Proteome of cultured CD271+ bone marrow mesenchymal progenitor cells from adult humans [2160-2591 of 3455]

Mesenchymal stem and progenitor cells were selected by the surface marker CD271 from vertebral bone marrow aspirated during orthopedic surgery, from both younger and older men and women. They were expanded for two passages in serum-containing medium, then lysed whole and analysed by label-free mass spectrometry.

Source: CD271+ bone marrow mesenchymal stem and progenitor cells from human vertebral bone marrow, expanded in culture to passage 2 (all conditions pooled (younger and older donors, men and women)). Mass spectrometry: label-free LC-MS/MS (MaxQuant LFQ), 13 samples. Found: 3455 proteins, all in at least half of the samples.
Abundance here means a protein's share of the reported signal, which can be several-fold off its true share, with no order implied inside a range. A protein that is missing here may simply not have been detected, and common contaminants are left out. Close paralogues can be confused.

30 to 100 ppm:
AAK1 (AP2-associated protein kinase 1)
AASDHPPT (L-aminoadipate-semialdehyde dehydrogenase-phosphopantetheinyl transferase)
ABCC1 (Multidrug resistance-associated protein 1)
ABHD10 (Palmitoyl-protein thioesterase ABHD10, mitochondrial)
ACAD9 (Complex I assembly factor ACAD9, mitochondrial)
ACOX1 (Peroxisomal acyl-coenzyme A oxidase 1)
ADPGK (ADP-dependent glucokinase)
AGTRAP (Type-1 angiotensin II receptor-associated protein)
AKT1S1 (Proline-rich AKT1 substrate 1)
ALAD (Delta-aminolevulinic acid dehydratase)
ALDH16A1 (Aldehyde dehydrogenase family 16 member A1)
ALDH3A2 (Aldehyde dehydrogenase family 3 member A2)
ALDH4A1 (Delta-1-pyrroline-5-carboxylate dehydrogenase, mitochondrial)
AMPD2 (AMP deaminase 2)
APPL1 (DCC-interacting protein 13-alpha)
ARFGAP2 (ADP-ribosylation factor GTPase-activating protein 2)
ARHGEF1 (Rho guanine nucleotide exchange factor 1)
ARHGEF7 (Rho guanine nucleotide exchange factor 7)
ASL (Argininosuccinate lyase)
ATAD1 (Outer mitochondrial transmembrane helix translocase)
ATG4B (Cysteine protease ATG4B)
ATG7 (Ubiquitin-like modifier-activating enzyme ATG7)
ATP5MK (ATP synthase F(0) complex subunit k, mitochondrial)
BABAM2 (BRISC and BRCA1-A complex member 2)
BACC1 (BPTF-associated chromatin complex component 1)
BCAR1 (Breast cancer anti-estrogen resistance protein 1)
BDH2 (Dehydrogenase/reductase SDR family member 6)
BICC1 (Protein bicaudal C homolog 1)
BOP1 (Ribosome biogenesis protein BOP1)
BPGM (Bisphosphoglycerate mutase)
C12orf57 (Protein C10)
CACNA2D1 (Voltage-dependent calcium channel subunit alpha-2/delta-1)
CASK (Peripheral plasma membrane protein CASK)
CASP3 (Caspase-3)
CCDC22 (Coiled-coil domain-containing protein 22)
CCN1 (CCN family member 1)
CCS (Copper chaperone for superoxide dismutase)
CDC42EP1 (Cdc42 effector protein 1)
CDC5L (Cell division cycle 5-like protein)
CDH11 (Cadherin-11)
CFAP20 (Cilia- and flagella-associated protein 20)
CHERP (Calcium homeostasis endoplasmic reticulum protein)
CHMP1A (Charged multivesicular body protein 1a)
CHMP2A (Charged multivesicular body protein 2a)
CHP1 (Calcineurin B homologous protein 1)
CIAO1 (Probable cytosolic iron-sulfur protein assembly protein CIAO1)
CISD2 (CDGSH iron-sulfur domain-containing protein 2)
CLASP2 (CLIP-associating protein 2)
CLPTM1 (Putative lipid scramblase CLPTM1)
CMBL (Carboxymethylenebutenolidase homolog)
CNRIP1 (CB1 cannabinoid receptor-interacting protein 1)
COL11A1 (Collagen alpha-1(XI) chain)
COMMD2 (COMM domain-containing protein 2)
COX7C (Cytochrome c oxidase subunit 7C, mitochondrial)
CRELD2 (Protein disulfide isomerase CRELD2)
CSRP2 (Cysteine and glycine-rich protein 2)
CTH (Cystathionine gamma-lyase)
CTTNBP2NL (CTTNBP2 N-terminal-like protein)
CYB5R1 (NADH-cytochrome b5 reductase 1)
DCP1A (mRNA-decapping enzyme 1A)
DCPS (m7GpppX diphosphatase)
DCTN6 (Dynactin subunit 6)
DDRGK1 (DDRGK domain-containing protein 1)
DDX18 (ATP-dependent RNA helicase DDX18)
DDX23 (Probable ATP-dependent RNA helicase DDX23)
DFFA (DNA fragmentation factor subunit alpha)
DHRS4 (Dehydrogenase/reductase SDR family member 4)
DHRS7 (Dehydrogenase/reductase SDR family member 7)
DNAH8 (Dynein axonemal heavy chain 8)
DOCK1 (Dedicator of cytokinesis protein 1)
DOK1 (Docking protein 1)
EFL1 (Elongation factor-like GTPase 1)
EIF2B1 (Translation initiation factor eIF2B subunit alpha)
EIF2B5 (Translation initiation factor eIF2B subunit epsilon)
ELP1 (Elongator complex protein 1)
EMC2 (ER membrane protein complex subunit 2)
ENDOD1 (Endonuclease domain-containing 1 protein)
ERBIN (Erbin)
ERI3 (ERI1 exoribonuclease 3)
EXOC5 (Exocyst complex component 5)
EXOC6B (Exocyst complex component 6B)
EXOSC2 (Exosome complex component RRP4)
FAHD2A/FAHD2B (Oxaloacetate tautomerase FAHD2A, mitochondrial)
FBN1 (Fibrillin-1)
FLOT2 (Flotillin-2)
FRMD6 (FERM domain-containing protein 6)
FTSJ3 (pre-rRNA 2'-O-ribose RNA methyltransferase FTSJ3)
GABARAP/GABARAPL1 (Gamma-aminobutyric acid receptor-associated protein)
GALE (UDP-glucose 4-epimerase)
GFPT2 (Glutamine--fructose-6-phosphate aminotransferase [isomerizing] 2)
GID8 (Glucose-induced degradation protein 8 homolog)
GNA13 (Guanine nucleotide-binding protein subunit alpha-13)
GNL1 (Guanine nucleotide-binding protein-like 1)
GNL3 (Guanine nucleotide-binding protein-like 3)
GOLGA2 (Golgin subfamily A member 2)
GOLGB1 (Golgin subfamily B member 1)
GOLIM4 (Golgi integral membrane protein 4)
GOLT1B (Vesicle transport protein GOT1B)
GOSR2 (Golgi SNAP receptor complex member 2)
HCFC1 (Host cell factor 1)
HDHD2 (Haloacid dehalogenase-like hydrolase domain-containing protein 2)
HEATR1 (HEAT repeat-containing protein 1)
HMGCS1 (Hydroxymethylglutaryl-CoA synthase, cytoplasmic)
HMOX2 (Heme oxygenase 2)
HNRNPLL (Heterogeneous nuclear ribonucleoprotein L-like)
HSPA13 (Heat shock 70 kDa protein 13)
IDH3B (Isocitrate dehydrogenase [NAD] subunit beta, mitochondrial)
IDH3G (Isocitrate dehydrogenase [NAD] subunit gamma, mitochondrial)
IFI35 (Interferon-induced 35 kDa protein)
IFIT5 (Interferon-induced protein with tetratricopeptide repeats 5)
IFT27 (Intraflagellar transport protein 27 homolog)
IGF2BP1 (Insulin-like growth factor 2 mRNA-binding protein 1)
INPP1 (Inositol polyphosphate 1-phosphatase)
IPO11 (Importin-11)
KIF2A (Kinesin-like protein KIF2A)
KIRREL1 (Kin of IRRE-like protein 1)
LACTB2 (Endoribonuclease LACTB2)
LAMB2 (Laminin subunit beta-2)
LNPEP (Leucyl-cystinyl aminopeptidase)
LOXL2 (Lysyl oxidase homolog 2)
LUZP1 (Leucine zipper protein 1)
MACROH2A2 (Core histone macro-H2A.2)
MAN2A1 (Alpha-mannosidase 2)
MAP4K5 (Mitogen-activated protein kinase kinase kinase kinase 5)
MBOAT7 (Membrane-bound acylglycerophosphatidylinositol O-acyltransferase MBOAT7)
MCMBP (Mini-chromosome maintenance complex-binding protein)
MIEN1 (Migration and invasion enhancer 1)
MIOS (GATOR2 complex protein MIOS)
MME (Neprilysin)
MRPL1 (Large ribosomal subunit protein uL1m)
MRPL41 (Large ribosomal subunit protein mL41)
MRPL50 (Large ribosomal subunit protein mL50)
MTA2 (Metastasis-associated protein MTA2)
MTR (Methionine synthase)
MXRA8 (Matrix remodeling-associated protein 8)
MYBBP1A (Myb-binding protein 1A)
MYCBP (c-Myc-binding protein)
MYO9B (Unconventional myosin-IXb)
NCDN (Neurochondrin)
NCEH1 (Neutral cholesterol ester hydrolase 1)
NDUFB10 (NADH dehydrogenase [ubiquinone] 1 beta subcomplex subunit 10)
NDUFS4 (NADH dehydrogenase [ubiquinone] iron-sulfur protein 4, mitochondrial)
NDUFS5 (NADH dehydrogenase [ubiquinone] iron-sulfur protein 5)
NDUFV3 (NADH dehydrogenase [ubiquinone] flavoprotein 3, mitochondrial)
NEDD4 (E3 ubiquitin-protein ligase NEDD4)
NFIC (Nuclear factor 1 C-type)
NFKB1 (Nuclear factor NF-kappa-B p105 subunit)
NHERF1 (Na(+)/H(+) exchange regulatory cofactor NHE-RF1)
NHERF2 (Na(+)/H(+) exchange regulatory cofactor NHE-RF2)
NIF3L1 (NIF3-like protein 1)
NIPSNAP1 (Protein NipSnap homolog 1)
NOC4L (Nucleolar complex protein 4 homolog)
NSDHL (Sterol-4-alpha-carboxylate 3-dehydrogenase, decarboxylating)
NT5DC1 (5'-nucleotidase domain-containing protein 1)
NTPCR (Cancer-related nucleoside-triphosphatase)
NUDT1 (Oxidized purine nucleoside triphosphate hydrolase)
NUDT9 (ADP-ribose pyrophosphatase, mitochondrial)
NUP153 (Nuclear pore complex protein Nup153)
NUP54 (Nucleoporin p54)
NXN (Nucleoredoxin)
OSBPL9 (Oxysterol-binding protein-related protein 9)
PCYT2 (Ethanolamine-phosphate cytidylyltransferase)
PDCD4 (Programmed cell death protein 4)
PDE12 (2',5'-phosphodiesterase 12)
PES1 (Pescadillo homolog)
PIR (Pirin)
PITHD1 (PITH domain-containing protein 1)
PLCB3 (1-phosphatidylinositol 4,5-bisphosphate phosphodiesterase beta-3)
PLCG1 (1-phosphatidylinositol 4,5-bisphosphate phosphodiesterase gamma-1)
PLPP3 (Phospholipid phosphatase 3)
PMPCB (Mitochondrial-processing peptidase subunit beta)
POGLUT2 (Protein O-glucosyltransferase 2)
POLR1C (DNA-directed RNA polymerases I and III subunit RPAC1)
POLR2B (DNA-directed RNA polymerase II subunit RPB2)
PPFIA1 (Liprin-alpha-1)
PPIL3 (Peptidyl-prolyl cis-trans isomerase-like 3)
PPP1CC (Serine/threonine-protein phosphatase PP1-gamma catalytic subunit)
PPP1R2/PPP1R2B (Protein phosphatase inhibitor 2)
PPP6R1 (Serine/threonine-protein phosphatase 6 regulatory subunit 1)
PPP6R3 (Serine/threonine-protein phosphatase 6 regulatory subunit 3)
PQBP1 (Polyglutamine-binding protein 1)
PRPF6 (Pre-mRNA-processing factor 6)
PTBP3 (Polypyrimidine tract-binding protein 3)
PTGES2 (Prostaglandin E synthase 2)
PTPN1 (Tyrosine-protein phosphatase non-receptor type 1)
PTPN23 (Tyrosine-protein phosphatase non-receptor type 23)
PTRH2 (Peptidyl-tRNA hydrolase 2, mitochondrial)
PUDP (Pseudouridine-5'-phosphatase)
PYCR2 (Pyrroline-5-carboxylate reductase 2)
QSOX2 (Sulfhydryl oxidase 2)
RAB34 (Ras-related protein Rab-34)
RAB5B (Ras-related protein Rab-5B)
RABGGTB (Geranylgeranyl transferase type-2 subunit beta)
RABIF (Guanine nucleotide exchange factor MSS4)
RAD21 (Double-strand-break repair protein rad21 homolog)
RAD50 (DNA repair protein RAD50)
RAP1A (Ras-related protein Rap-1A)
RBM22 (Pre-mRNA-splicing factor RBM22)
RBPMS (RNA-binding protein with multiple splicing)
RELCH (RAB11-binding protein RELCH)
RP2 (Protein XRP2)
RRAS2 (Ras-related protein R-Ras2)
RUFY1 (RUN and FYVE domain-containing protein 1)
SAMHD1 (Deoxynucleoside triphosphate triphosphohydrolase SAMHD1)
SAP18 (Histone deacetylase complex subunit SAP18)
SART1 (U4/U6.U5 tri-snRNP-associated protein 1)
SART3 (Spliceosome associated factor 3, U4/U6 recycling protein)
SCYL2 (SCY1-like protein 2)
SEC24A (Protein transport protein Sec24A)
SELENBP1 (Methanethiol oxidase)
SELENOM (Selenoprotein M)
SETD3 (Actin-histidine N-methyltransferase)
SLC16A1 (Monocarboxylate transporter 1)
SLC25A13 (Electrogenic aspartate/glutamate antiporter SLC25A13, mitochondrial)
SLC4A7 (Sodium bicarbonate cotransporter 3)
SMARCC1 (SWI/SNF complex subunit SMARCC1)
SMC3 (Structural maintenance of chromosomes protein 3)
SMC4 (Structural maintenance of chromosomes protein 4)
SMPD1 (Sphingomyelin phosphodiesterase)
SMU1 (WD40 repeat-containing protein SMU1)
SNF8 (Vacuolar-sorting protein SNF8)
SNX17 (Sorting nexin-17)
SNX18 (Sorting nexin-18)
SNX5 (Sorting nexin-5)
SQOR (Sulfide:quinone oxidoreductase, mitochondrial)
SREK1 (Splicing regulatory glutamine/lysine-rich protein 1)
STK39 (STE20/SPS1-related proline-alanine-rich protein kinase)
STRN (Striatin)
STRN3 (Striatin-3)
STRN4 (Striatin-4)
STX10 (Syntaxin-10)
STX5 (Syntaxin-5)
STXBP1 (Syntaxin-binding protein 1)
STXBP3 (Syntaxin-binding protein 3)
TBCD (Tubulin-specific chaperone D)
TBL3 (Transducin beta-like protein 3)
TCERG1 (Transcription elongation regulator 1)
TCIRG1 (V-type proton ATPase 116 kDa subunit a 3)
THBS2 (Thrombospondin-2)
TIMM8A (Mitochondrial import inner membrane translocase subunit Tim8 A)
TMED4 (Transmembrane emp24 domain-containing protein 4)
TMEM126A (Transmembrane protein 126A)
TNPO3 (Transportin-3)
TRAM1 (Translocating chain-associated membrane protein 1)
TRIM23 (E3 ubiquitin-protein ligase TRIM23)
TRIP12 (E3 ubiquitin-protein ligase TRIP12)
TRIP13 (Pachytene checkpoint protein 2 homolog)
TST (Thiosulfate sulfurtransferase)
TXN2 (Thioredoxin, mitochondrial)
TYMP (Thymidine phosphorylase)
UACA (Uveal autoantigen with coiled-coil domains and ankyrin repeats)
UBA7 (Ubiquitin-like modifier-activating enzyme 7)
UBE2A (Ubiquitin-conjugating enzyme E2 A)
UBE2L6 (Ubiquitin/ISG15-conjugating enzyme E2 L6)
UBE2O ((E3-independent) E2 ubiquitin-conjugating enzyme)
UBE4A (Ubiquitin conjugation factor E4 A)
UBQLN2 (Ubiquilin-2)
UFSP2 (Ufm1-specific protease 2)
USP10 (Ubiquitin carboxyl-terminal hydrolase 10)
USP39 (Ubiquitin carboxyl-terminal hydrolase 39)
VPS16 (Vacuolar protein sorting-associated protein 16 homolog)
VPS26B (Vacuolar protein sorting-associated protein 26B)
VPS37B (Vacuolar protein sorting-associated protein 37B)
WASHC3 (WASH complex subunit 3)
WDR11 (WD repeat-containing protein 11)
XPO7 (Exportin-7)

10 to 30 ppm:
ACACA (Acetyl-CoA carboxylase 1)
ACADM (Medium-chain specific acyl-CoA dehydrogenase, mitochondrial)
ACP2 (Lysosomal acid phosphatase)
ACSS2 (Acetyl-coenzyme A synthetase, cytoplasmic)
ACY1 (Aminoacylase-1)
ADAM9 (Disintegrin and metalloproteinase domain-containing protein 9)
ADPRS (ADP-ribosylhydrolase ARH3)
AIDA (Axin interactor, dorsalization-associated protein)
ANKRD17 (Ankyrin repeat domain-containing protein 17)
APAF1 (Apoptotic protease-activating factor 1)
ARL2BP (ADP-ribosylation factor-like protein 2-binding protein)
ARSB (Arylsulfatase B)
ATP13A1 (Endoplasmic reticulum transmembrane helix translocase)
ATP6V1D (V-type proton ATPase subunit D)
AXL (Tyrosine-protein kinase receptor UFO)
BTAF1 (TATA-binding protein-associated factor 172)
BUD31 (Protein BUD31 homolog)
CD2AP (CD2-associated protein)
CDK11B (Cyclin-dependent kinase 11B)
CERCAM (Inactive glycosyltransferase 25 family member 3)
CES1 (Liver carboxylesterase 1)
CHID1 (Chitinase domain-containing protein 1)
CHMP7 (Charged multivesicular body protein 7)
CHTOP (Chromatin target of PRMT1 protein)
CLIP2 (CAP-Gly domain-containing linker protein 2)
CNOT2 (CCR4-NOT transcription complex subunit 2)
CNOT9 (CCR4-NOT transcription complex subunit 9)
CPOX (Oxygen-dependent coproporphyrinogen-III oxidase, mitochondrial)
CRABP2 (Cellular retinoic acid-binding protein 2)
CSTF1 (Cleavage stimulation factor subunit 1)
CSTF3 (Cleavage stimulation factor subunit 3)
CYGB (Cytoglobin)
CYRIB (CYFIP-related Rac1 interactor B)
DCTN5 (Dynactin subunit 5)
DCXR (L-xylulose reductase)
DDI2 (Protein DDI1 homolog 2)
DDX27 (Probable ATP-dependent RNA helicase DDX27)
DERA (Deoxyribose-phosphate aldolase)
DHCR24 (Delta(24)-sterol reductase)
DHCR7 (7-dehydrocholesterol reductase)
DHX8 (ATP-dependent RNA helicase DHX8)
DNAAF5 (Dynein axonemal assembly factor 5)
DNAJC5 (DnaJ homolog subfamily C member 5)
DOHH (Deoxyhypusine hydroxylase)
DTD1 (D-aminoacyl-tRNA deacylase 1)
EBNA1BP2 (Probable rRNA-processing protein EBP2)
ECE1 (Endothelin-converting enzyme 1)
EIF4E2 (Eukaryotic translation initiation factor 4E type 2)
EPS15 (Epidermal growth factor receptor substrate 15)
EXOSC4 (Exosome complex component RRP41)
FAM114A2 (Protein FAM114A2)
FKBP14 (Peptidyl-prolyl cis-trans isomerase FKBP14)
FTO (Alpha-ketoglutarate-dependent dioxygenase FTO)
GAPVD1 (GTPase-activating protein and VPS9 domain-containing protein 1)
GIT2 (ARF GTPase-activating protein GIT2)
GLT8D1 (Glycosyltransferase 8 domain-containing protein 1)
GMDS (GDP-mannose 4,6 dehydratase)
GMPR2 (GMP reductase 2)
GNPAT (Dihydroxyacetone phosphate acyltransferase)
GON7 (EKC/KEOPS complex subunit GON7)
GTF2F2 (General transcription factor IIF subunit 2)
HEXIM1 (Protein HEXIM1)
HIBCH (3-hydroxyisobutyryl-CoA hydrolase, mitochondrial)
HSPG2 (Basement membrane-specific heparan sulfate proteoglycan core protein)
HYPK (Huntingtin-interacting protein K)
IGBP1 (Immunoglobulin-binding protein 1)
IKBKG (NF-kappa-B essential modulator)
KNL1 (Outer kinetochore KNL1 complex subunit KNL1)
LEO1 (RNA polymerase-associated protein LEO1)
LGALS3BP (Galectin-3-binding protein)
LHPP (Phospholysine phosphohistidine inorganic pyrophosphate phosphatase)
LNPK (Endoplasmic reticulum junction formation protein lunapark)
LSM14A (Protein LSM14 homolog A)
MCCC2 (Methylcrotonoyl-CoA carboxylase beta chain, mitochondrial)
MFF (Mitochondrial fission factor)
MLST8 (Target of rapamycin complex subunit LST8)
MRPL10 (Large ribosomal subunit protein uL10m)
MRPS17 (Small ribosomal subunit protein uS17m)
MRPS27 (Small ribosomal subunit protein mS27)
MSRB3 (Methionine-R-sulfoxide reductase B3)
MVB12A (Multivesicular body subunit 12A)
NBAS (NBAS subunit of NRZ tethering complex)
NCLN (BOS complex subunit NCLN)
NIFK (MKI67 FHA domain-interacting nucleolar phosphoprotein)
NOL11 (Nucleolar protein 11)
NUMBL (Numb-like protein)
NUP37 (Nucleoporin Nup37)
NUP43 (Nucleoporin Nup43)
NUP85 (Nuclear pore complex protein Nup85)
OGT (UDP-N-acetylglucosamine--peptide N-acetylglucosaminyltransferase 110 kDa subunit)
OSGEP (tRNA N6-adenosine threonylcarbamoyltransferase)
PANK4 (4'-phosphopantetheine phosphatase)
PBK (Lymphokine-activated killer T-cell-originated protein kinase)
PDCL3 (Phosducin-like protein 3)
PEX19 (Peroxisomal biogenesis factor 19)
PIP4K2A (Phosphatidylinositol 5-phosphate 4-kinase type-2 alpha)
PLAUR (Urokinase plasminogen activator surface receptor)
PLCD1 (1-phosphatidylinositol 4,5-bisphosphate phosphodiesterase delta-1)
PNPO (Pyridoxine-5'-phosphate oxidase)
POLR2L (DNA-directed RNA polymerases I, II, and III subunit RPABC5)
PPCS (Phosphopantothenate--cysteine ligase)
PPIL4 (Peptidyl-prolyl cis-trans isomerase-like 4)
PPIP5K2 (Inositol hexakisphosphate and diphosphoinositol-pentakisphosphate kinase 2)
PROCR (Endothelial protein C receptor)
PRPS2 (Ribose-phosphate pyrophosphokinase 2)
PRPSAP2 (Phosphoribosyl pyrophosphate synthase-associated protein 2)
PTPRK (Receptor-type tyrosine-protein phosphatase kappa)
PTRHD1 (Putative peptidyl-tRNA hydrolase PTRHD1)
PTX3 (Pentraxin-related protein PTX3)
PXDN (Peroxidasin homolog)
PYCR3 (Pyrroline-5-carboxylate reductase 3)
PYM1 (Partner of Y14 and mago)
RAB11FIP5 (Rab11 family-interacting protein 5)
RABGAP1 (Rab GTPase-activating protein 1)
RABL3 (Rab-like protein 3)
RAP2B (Ras-related protein Rap-2b)
RBM12 (RNA-binding protein 12)
RFC4 (Replication factor C subunit 4)
RNF214 (RING finger protein 214)
RNMT (mRNA cap guanine-N(7) methyltransferase)
RPRD1B (Regulation of nuclear pre-mRNA domain-containing protein 1B)
RPS6KA3 (Ribosomal protein S6 kinase alpha-3)
RRM2B (Ribonucleoside-diphosphate reductase subunit M2 B)
RRP9 (U3 small nucleolar RNA-interacting protein 2)
SACM1L (Phosphatidylinositol-3-phosphatase SAC1)
SCPEP1 (Retinoid-inducible serine carboxypeptidase)
SCRIB (Protein scribble homolog)
SH2D4A (SH2 domain-containing protein 4A)
SMAD4 (Mothers against decapentaplegic homolog 4)
SMC2 (Structural maintenance of chromosomes protein 2)
SPECC1L (Cytospin-A)
SPRYD7 (SPRY domain-containing protein 7)
SPTLC2 (Serine palmitoyltransferase 2)
SRR (Serine racemase)
STK38 (Serine/threonine-protein kinase 38)
STXBP5 (Syntaxin-binding protein 5)
SYDE1 (Rho GTPase-activating protein SYDE1)
SYMPK (Symplekin)
TBC1D9B (TBC1 domain family member 9B)
TBK1 (Serine/threonine-protein kinase TBK1)
TCOF1 (Treacle protein)
TIA1 (Cytotoxic granule associated RNA binding protein TIA1)
TMED1 (Transmembrane emp24 domain-containing protein 1)
TNC (Tenascin)
TOP1 (DNA topoisomerase 1)
TRIM16 (Tripartite motif-containing protein 16)
TRIP11 (Thyroid receptor-interacting protein 11)
TRMT1L (tRNA (guanine(27)-N(2))-dimethyltransferase)
TSC2 (Tuberin)
TSR1 (Pre-rRNA-processing protein TSR1 homolog)
TTYH3 (Protein tweety homolog 3)
UBE2E3 (Ubiquitin-conjugating enzyme E2 E3)
UBE2R2 (Ubiquitin-conjugating enzyme E2 R2)
UBE3C (Ubiquitin-protein ligase E3C)
USP24 (Ubiquitin carboxyl-terminal hydrolase 24)
USP47 (Ubiquitin carboxyl-terminal hydrolase 47)
USP8 (Ubiquitin carboxyl-terminal hydrolase 8)
VPS25 (Vacuolar protein-sorting-associated protein 25)
WBP2 (WW domain-binding protein 2)
WDR12 (Ribosome biogenesis protein WDR12)
YLPM1 (YLP motif-containing protein 1)
ZFPL1 (Zinc finger protein-like 1)
ZNF326 (DBIRD complex subunit ZNF326)
ZNF428 (Zinc finger protein 428)
ZPR1 (Zinc finger protein ZPR1)
ZRANB2 (Zinc finger Ran-binding domain-containing protein 2)